FRAS1 (Extracellular matrix organizing protein FRAS1) in Homo sapiens

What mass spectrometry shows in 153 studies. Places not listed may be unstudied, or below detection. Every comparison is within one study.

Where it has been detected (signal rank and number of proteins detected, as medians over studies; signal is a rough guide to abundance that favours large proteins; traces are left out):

lens capsule — rank 190 of 680 (2 studies, 150 to 230)
D283 Med cells — rank 800 of 9600 (1 study)
thyroid — rank 380 of 1900 (1 study)
kidney tubulointerstitium — rank 860 of 6800 (1 study)
germinal vesicle oocytes — rank 900 of 6000 (1 study)
craniopharyngioma — rank 910 of 3600 (1 study)
cardiac organoids — rank 1400 of 6600 (1 study)
2-cell embryo — rank 1500 of 6100 (1 study)
pancreas — rank 1500 of 5400 (2 studies, 1300 to 1600)
iPSC-derived cardioids — rank 1500 of 4600 (1 study)
hESC-derived organoids — rank 1900 of 7200 (1 study)
embryonic stem cells — rank 2200 of 9000 (3 studies, 1300 to 3800)
HT-29 cells — rank 2000 of 7100 (2 studies, 1000 to 3000)
Hep3B2.1-7 cells — rank 2000 of 6600 (1 study)
skeletal muscle fibers — rank 1500 of 3200 (1 study)
exocrine pancreas parenchyma — rank 2100 of 5900 (1 study)
kidney — rank 1900 of 4500 (3 studies, 1600 to 2100)
kidney organoids — rank 1700 of 3500 (1 study)
blastocyst — rank 2400 of 5800 (1 study)
Huh7 cells (Homo sapiens with SARS coronavirus) — rank 2600 of 6500 (1 study)
thyroid gland — rank 2200 of 4100 (2 studies, 1900 to 2400)
kidney tubules — rank 2500 of 5000 (1 study)
Huh7 cells (Homo sapiens with Severe acute respiratory syndrome coronavirus 2) — rank 3100 of 7600 (1 study)
LM2 cells — rank 3100 of 7400 (1 study)
lentoid bodies — rank 3400 of 8700 (1 study)
iPSC-derived cardiomyocytes — rank 3900 of 11000 (1 study)
pancreatic islets — rank 2600 of 4700 (1 study)
induced pluripotent stem cells — rank 3400 of 7800 (12 studies, middle half 2400 to 4800)
COR-L24 cells — rank 3600 of 8500 (1 study)
NT2-D1 cells — rank 2800 of 4800 (1 study)
pancreatic stroma — rank 3000 of 5300 (1 study)
pancreatic tumor — rank 3700 of 8200 (2 studies, 2700 to 4700)
exocrine pancreas — rank 3400 of 6700 (1 study)
cerebral organoids — rank 3500 of 7300 (2 studies, 2500 to 4600)
SW620 cells — rank 3700 of 7900 (1 study)
SW480 cells — rank 3800 of 7900 (1 study)
iPSC-derived cardiac cells — rank 3500 of 6800 (1 study)
Huh7 cells (Homo sapiens with MERS coronavirus) — rank 3600 of 6900 (1 study)
HepG2 cells — rank 3800 of 7800 (12 studies, middle half 1600 to 4500)
SK-N-BE(2) cells — rank 3600 of 6800 (2 studies, 2400 to 4800)
Huh7 cells — rank 3900 of 7600 (5 studies, 3000 to 4500)
SNU-423 cells — rank 3600 of 6600 (1 study)
HCT116 cells — rank 3900 of 7600 (10 studies, middle half 3100 to 4200)
embryoid bodies — rank 3900 of 7200 (1 study)
lymphoma cell lines — rank 4500 of 9100 (1 study)
induced neurons — rank 4300 of 8000 (2 studies, 3200 to 5300)
293T cells — rank 4200 of 7600 (1 study)
anterior lens capsule — rank 3600 of 5500 (1 study)
293T cells (Homo sapiens with Severe acute respiratory syndrome coronavirus 2) — rank 4200 of 7600 (1 study)
trophectoderm-like cells — rank 4500 of 8600 (1 study)
SW1990 cells — rank 4100 of 7000 (1 study)
induced hepatocytes — rank 3700 of 5900 (1 study)
KYSE-270 cells — rank 4500 of 8300 (1 study)
colon cancer cells — rank 3900 of 6100 (1 study)
DLD-1 cells — rank 4400 of 7800 (2 studies, 3800 to 5000)
SK-MEL-28 cells — rank 5400 of 11000 (1 study)
HEK293 cells — rank 4900 of 8900 (3 studies, 800 to 6300)
SU.86.86 cells — rank 4700 of 7900 (1 study)
Calu-3 cells (Homo sapiens with Severe acute respiratory syndrome coronavirus 2) — rank 4600 of 7400 (1 study)
LS180 cells — rank 5600 of 11000 (1 study)
HT-1080 cells — rank 4900 of 8200 (1 study)
iPSC-derived retinal pigment epithelium — rank 4700 of 7600 (1 study)
foreskin fibroblasts — rank 4700 of 7200 (1 study)
tumor — rank 4300 of 6200 (1 study)
MDA-MB-231 cells — rank 4400 of 6400 (1 study)
choroid plexus organoids — rank 4400 of 6300 (1 study)
BE(2)-C cells — rank 5100 of 7400 (1 study)
SH-SY5Y cells — rank 6000 of 9400 (3 studies, 3500 to 6300)
A375 cells — rank 5900 of 9000 (1 study)
Merkel cell carcinoma xenograft tumor (Homo sapiens with Mus musculus) — rank 7000 of 11000 (1 study)
MDA-MB-468 cells — rank 7100 of 11000 (1 study)

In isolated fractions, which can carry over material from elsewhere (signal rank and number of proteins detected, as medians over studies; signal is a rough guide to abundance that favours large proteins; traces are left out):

COLO 205 cells, culture medium — rank 68 of 2200 (1 study)
COLO 205 cells, extracellular vesicles — rank 88 of 2100 (1 study)
HT-29 cells, culture medium — rank 94 of 2200 (1 study)
HepG2 cells, mitochondria — rank 150 of 1700 (1 study)
MDA-MB-231 cells, culture medium — rank 210 of 2800 (2 studies, 150 to 280)
DiFi cells, extracellular nanoparticles — rank 140 of 1300 (1 study)
myotubes, culture medium — rank 200 of 2500 (1 study)
kidney tubulointerstitium, extracellular matrix-enriched fraction — rank 170 of 1500 (1 study)
Kelly cells, culture medium — rank 120 of 690 (1 study)
H2228 cells, culture medium — rank 210 of 1300 (1 study)
HEK293T cells, extracellular vesicles — rank 290 of 2300 (4 studies, 200 to 570)
induced pluripotent stem cells, culture medium — rank 250 of 1600 (1 study)
RKO cells, culture medium — rank 290 of 2200 (1 study)
Caco-2 cells, culture medium — rank 340 of 2200 (1 study)
iPSC-derived cardiomyocytes, culture medium — rank 290 of 1500 (1 study)
glomerulus, extracellular matrix-enriched fraction — rank 240 of 1100 (1 study)
HEK293T cells, culture medium — rank 300 of 1600 (1 study)
HCT116 cells, culture medium — rank 420 of 2400 (2 studies, 290 to 560)
SW1573 cells, culture medium — rank 270 of 970 (1 study)
HT-29 cells, extracellular vesicles — rank 420 of 2300 (1 study)
SW480 cells, culture medium — rank 430 of 2200 (1 study)
iPSC-derived astrocytes, culture medium — rank 610 of 3100 (1 study)
Huh7 cells, nucleus — rank 720 of 4200 (1 study)
Expi293F cells, extracellular vesicles — rank 600 of 2900 (1 study)
colorectal cancer organoids, culture medium — rank 700 of 3700 (1 study)
HBEC34-KT cells, culture medium — rank 840 of 5000 (1 study)
HPDE cells, culture medium — rank 550 of 2000 (1 study)
HEK293T cells, REEP5-positive ER membrane vesicles — rank 790 of 3700 (1 study)
HNSCC cell lines, culture medium — rank 860 of 3000 (1 study)
Huh7 cells, cytoplasm — rank 1400 of 5700 (1 study)

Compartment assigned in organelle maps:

endoplasmic reticulum membrane (UniProt gives cell membrane) — HEK293 cells
endoplasmic reticulum (UniProt gives cell membrane) — HEK293 cells
plasma membrane — iNeurons

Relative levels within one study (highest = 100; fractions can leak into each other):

prostate cancer cell lines 100, endometrium cancer cell lines 92, biliary tract cancer cell lines 87, liver cancer cell lines 87, down to haematopoietic and lymphoid cancer cell lines 12
SK-BR-3 cells 100, HCC1937 cells 65, LCC2 cells 57, MCF7 cells 56, down to BT-549 cells 34
MDA-MB-157 cells 100, HCC1143 cells 94, SUM149PT cells 81, CAL-51 cells 74, down to T47D cells 30
induced pluripotent stem cells 100, embryoid bodies 54, foreskin fibroblasts 39
induced pluripotent stem cells 100, HT-29 cells 54, RKO cells 18
COR-L24 cells 100, KYSE-270 cells 78, SU.86.86 cells 53, TT cells 14
HCT116 cells 100, U2OS cells 35, HEK293T cells 26, RPE1 cells 20
fractions of HEK293T cells: REEP5-positive ER membrane vesicles 100, microsomes 24, whole 13
fractions of HEK293T cells: SEC61b-positive ER membrane vesicles 100, microsomes 27, whole 13

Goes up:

gefitinib (48 h) vs untreated, both with control siRNA — human A431 epidermoid carcinoma cells — 1.6-fold (n=3)
gefitinib (48 h) vs untreated, both with BCL6 siRNA — human A431 epidermoid carcinoma cells — 1.3-fold (n=3)
14 days of differentiation (PBS) vs undifferentiated — human neural stem cells differentiated in culture for 14 days vs human neural stem cells in culture — 2.3-fold (n=3)
BRG1 knockout after 8 months vs early time point — human HCT116 colorectal cancer cells — 1.6-fold (n=2)
chronic heat stress 39 °C for 4 days vs 37 °C, wild type — human HEK293T cells — 2.4-fold (n=3)
PNPLA3-I148M vs wild-type PNPLA3, both treated with oleic acid for 16 h — human Hep3B hepatoma cells with endogenous PNPLA3 (HiBiT-tagged) — 1.4-fold (n=8)
iPSC 201B7 vs parental dermal fibroblasts — human induced pluripotent stem cells 201B7 vs human dermal fibroblasts HDF1388 in culture — quantified only in iPSC (n=3)
passage 0 vs day 17 of differentiation — human induced pluripotent stem cells differentiated into keratinocytes in culture — 1.8-fold (n=5)
day 9 of differentiation vs day 0 iPSCs — human Ff-I01 iPSCs differentiated into hepatocyte-like cells in 2D culture — 1.7-fold (n=3)
day 11 of differentiation vs day 0 iPSCs — human Ff-I01 iPSCs differentiated into hepatocyte-like cells in 2D culture — 2.7-fold (n=3)
day 13 of differentiation vs day 0 iPSCs — human Ff-I01 iPSCs differentiated into hepatocyte-like cells in 2D culture — 3.3-fold (n=3)
squamous cell carcinoma vs adenocarcinoma — early-stage non-small cell lung cancer tumours — 1.4-fold (n=32)
large cell neuroendocrine carcinoma vs adenocarcinoma — early-stage non-small cell lung cancer tumours — 2-fold (n=10)
day 59 duct-like organoids vs day 13 pancreatic progenitors — pancreatic cells differentiated in vitro from human embryonic stem cell line HUES8 — 2-fold (n=3)
fragile X syndrome vs control — neurons differentiated from human pluripotent stem cells — 2.1-fold (n=4)
GRASP55 knockout vs wild type — secreted proteins in culture medium of human WI-26 fibroblasts — 1.7-fold (n=4)

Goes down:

IFN-beta deltaS13 10x vs mock — human A549 lung epithelial cells carrying an ISG15-promoter Renilla reporter (AIR cells) — 1.9-fold (n=3)
SARS-CoV-2 infection (24 h) vs uninfected — human A549-ACE2 cells — 1.8-fold (n=2)
nsp15 H235A EndoU mutant vs wild-type SARS-CoV-2 (72 h) — human stem cell-derived lung alveolar type II epithelial cells — 2-fold (n=3)
nsp15 K290A EndoU mutant vs wild-type SARS-CoV-2 (72 h) — human stem cell-derived lung alveolar type II epithelial cells — 2.6-fold (n=3)
term vs second trimester gestation — extracellular vesicles isolated from human amniotic fluid — 2.3-fold (n=6)
osteogenic induction for 14 days vs growth medium (day 0), mock control cells — human ASC/TERT1 adipose-derived mesenchymal stem cells carrying an empty vector — 8.2-fold (n=3)
osteogenic induction for 14 days vs growth medium (day 0), control shRNA cells — human ASC/TERT1 adipose-derived mesenchymal stem cells carrying a control shRNA vector — 5.8-fold (n=3)
SARS-CoV-2 infection (24 h) vs mock — human Calu-3 cells — 1.4-fold (n=3)
FBL knockdown vs scrambled control, 48 h — cultured human cells — 1.5-fold (n=3)
3D bioreactor vs 2D plate culture, exomeres — conditioned medium of human DiFi colorectal cancer cells — 3.6-fold (n=3)
embryoid bodies vs iPSCs — embryoid bodies differentiated from human hi12 iPSCs vs human hi12 induced pluripotent stem cells — 1.9-fold (n=3)
DAP5 shRNA knockdown vs non-targeting shRNA — human H9 embryonic stem cells grown on Matrigel after passage on mouse feeder fibroblasts — 1.6-fold (n=4)
neoplastic parenchyma vs histologically healthy acinar parenchyma — microdissected parenchymal regions of pancreas from pancreatic ductal adenocarcinoma patients — 3.4-fold (n=9)
gefitinib-resistant HCC827/GR vs parental HCC827 — human HCC827 lung adenocarcinoma cells — quantified only in HCC827 parental (n=3)
MERS-CoV infection (24 h) vs mock — human Huh7 hepatoma cells — 1.4-fold (n=3)
induced hepatocytes vs iPSCs, both control — induced hepatocytes differentiated from human iPSCs in culture vs human induced pluripotent stem cells — 2.7-fold (n=5)
Ngn2-induced neurons (18 days) vs hiPSCs — human hiPSC-derived Ngn2-induced neurons vs human hiPSCs — 4.5-fold (n=2)
day 1 vs day 0 of neuronal differentiation — H9 human embryonic stem cells differentiating into induced neurons by NGN2 induction — 2.9-fold (n=2)
day 2 vs day 0 of neuronal differentiation — H9 human embryonic stem cells differentiating into induced neurons by NGN2 induction — 6.3-fold (n=2)
day 4 vs day 0 of neuronal differentiation — H9 human embryonic stem cells differentiating into induced neurons by NGN2 induction — 12-fold (n=2)
day 6 vs day 0 of neuronal differentiation — H9 human embryonic stem cells differentiating into induced neurons by NGN2 induction — 16-fold (n=2); this study has 3 more such comparisons
day 7 of neuronal induction vs undifferentiated iPSCs — human iPSC-derived cells carrying doxycycline-inducible NGN2, cultured feeder-free — 9.5-fold (n=3)
day 14 of neuronal induction vs undifferentiated iPSCs — human iPSC-derived cells carrying doxycycline-inducible NGN2, cultured feeder-free — 6.4-fold (n=3)
iPSC-derived endothelial cells (day 21) vs undifferentiated iPSCs — human iPSC-derived endothelial cells vs human induced pluripotent stem cells — quantified only in iPSC (n=3)
day 17 of differentiation vs day 0 — human induced pluripotent stem cells differentiated into keratinocytes in culture — 2.5-fold (n=5)
day 1 vs day 0 of doxycycline-induced NGN3 differentiation — human NGN3-inducible iPSC-derived neurons (NGN3m line) differentiated in culture — quantified only in Day 0 (n=3)
day 3 vs day 0 of doxycycline-induced NGN3 differentiation — human NGN3-inducible iPSC-derived neurons (NGN3m line) differentiated in culture — quantified only in Day 0 (n=3)
day 5 vs day 0 of doxycycline-induced NGN3 differentiation — human NGN3-inducible iPSC-derived neurons (NGN3m line) differentiated in culture — quantified only in Day 0 (n=3)
5 uM brequinar (7 days) vs DMSO — human PaTu-8902 pancreatic cancer cells — 1.4-fold (n=3)
doxycycline-induced EWSR1-FLI1 knockdown vs untreated — human RD-ES Ewing sarcoma cells with doxycycline-inducible EWSR1-FLI1 shRNA — 3.9-fold (n=3)
100 mM ethanol for 48 h vs untreated — human VL-17A cells (HepG2 derivative overexpressing alcohol dehydrogenase and CYP2E1) — 1.9-fold (n=5)

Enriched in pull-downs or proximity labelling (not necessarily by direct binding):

biotinylated glycoproteins vs non-biotinylated background, parental cells — culture medium of human 293T cells — quantified only in PAR secretome (n=4)
biotinylated glycoproteins vs non-biotinylated background, parental cells — cell surface of human 293T cells — 50-fold (n=4)
TurboID-TMEM120A vs TurboID-NES — streptavidin pull-downs from ER membrane fractions of human HEK293T cells treated with oleic acid — 4.8-fold (n=3)

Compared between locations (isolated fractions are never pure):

P1 subpopulation vs unfractionated bulk sEVs — Homo sapiens cardiac progenitor cells extracellular vesicles — quantified only in Bulk sEVs (n=4)
P3 subpopulation vs unfractionated bulk sEVs — Homo sapiens cardiac progenitor cells extracellular vesicles — 8.1-fold higher (n=4)
P3 vs P2 subpopulation — small extracellular vesicles from human cardiac progenitor cell cultures, SEC-separated — 14-fold higher (n=4)
exomeres vs extracellular vesicle pellet, 2D culture — conditioned medium of human DiFi colorectal cancer cells — 13-fold higher (n=3)
exomeres vs extracellular vesicle pellet, 3D culture — conditioned medium of human DiFi colorectal cancer cells — 7.5-fold higher (n=3)
fibroblasts vs iPSCs — Homo sapiens — 2.5-fold lower (n=3)
foreskin fibroblasts vs H9 embryonic stem cells — Homo sapiens — 1.4-fold lower (n=3)
microsomes vs cell lysate — human HEK293T cells expressing cleavable epitope-tagged REEP5 — 1.7-fold higher (n=3)
HT-29 cells vs iPSCs — Homo sapiens — 1.8-fold lower (n=3)
HUVECs vs iPSCs — Homo sapiens — quantified only in iPSC (n=3)
islets vs exocrine tissue, non-pregnant — Homo sapiens — 2.4-fold lower (n=6)
RKO cells vs iPSCs — Homo sapiens — 5.4-fold lower (n=3)